# Small molecules in cecal contents of Swiss Webster mice mono-colonized with Bacteroides thetaiotaomicron

Germ-free male Swiss Webster mice were colonized with a single human gut bacterium, Bacteroides thetaiotaomicron, a prominent glycan degrader. Cecal contents were collected four weeks later and analyzed by HILIC LC-MS in positive mode, with compounds matched to a library of authentic standards.

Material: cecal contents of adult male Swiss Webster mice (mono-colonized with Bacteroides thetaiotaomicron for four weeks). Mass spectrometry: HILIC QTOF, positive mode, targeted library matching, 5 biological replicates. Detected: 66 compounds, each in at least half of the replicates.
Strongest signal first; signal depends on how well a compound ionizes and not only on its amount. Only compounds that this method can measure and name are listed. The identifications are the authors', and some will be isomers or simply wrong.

  Choline
  Creatinine
  Proline
  Leucine or Norleucine
  Phenylalanine
  Arginine
  Creatine
  Lysine
  Allo-isoleucine or Isoleucine
  Betaine
  Nicotinamide
  Glutamic acid
  N6,N6,N6-Trimethyllysine
  1-Methylnicotinamide
  Glycerophosphocholine
  Histidine
  Methionine
  Tryptophan
  Glutamine
  N-Methyl-aspartic acid
  Aspartyl-phenylalanine
  Carnitine
  Methylnicotinic acid
  Linolenic acid
  Taurocholic acid
  Threonine
  Aspartic acid
  Serine
  N-Acetyllysine
  Ferulic acid
  5-Methoxyindole-3-acetic acid
  Arabitol
  5,6-Dihydrothymine
  Tauroursodeoxycholic acid
  Ornithine
  Deoxycytidine
  Cortisone
  Histamine
  Trigonelline
  Agmatine
  Riboflavin
  Citrulline
  Spermine
  Biliverdin
  5-Hydroxylysine
  Cortisol
  N,N-Dimethylglycine
  Ursocholic acid
  Carnosine
  Propyl gallate
  3-Hydroxyanthranilic acid or Salicylhydroxamic acid
  Homocitrulline
  Guanosine
  Adipic acid
  Imidazoleacetic acid
  3-Hydroxyphenylacetic acid
  2-Aminophenol
  5-Methylcytosine
  Resveratrol
  Catechol
  5-Valerolactone
  Diethylmalonic acid
  Indolepropionic acid
  Melatonin
  Cinnamic acid
  2-Deoxyglucose or 6-Deoxygalactose

Choline and creatinine dominate, and proline is the most prominent amino acid. Taurocholic acid, a host conjugated bile acid, is detected. Raffinose, a dietary oligosaccharide that this bacterium can break down, was not detected among the listed compounds.